Title: Streptomyces coelicolor DUF4935 domain-containing protein (SCO6906)

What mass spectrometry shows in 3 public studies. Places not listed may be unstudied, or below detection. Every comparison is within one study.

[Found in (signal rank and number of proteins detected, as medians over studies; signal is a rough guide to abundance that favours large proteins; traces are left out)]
- cultured cells; rank 1100 of 2000 (3 studies, 830 to 1100)

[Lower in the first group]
- strain 2H1I vs wild type, in Streptomyces coelicolor colonies grown on SFM agar: 1.6× (n=3)
- strain 9H1A vs wild type, in Streptomyces coelicolor colonies grown on SFM agar: 1.9× (n=3)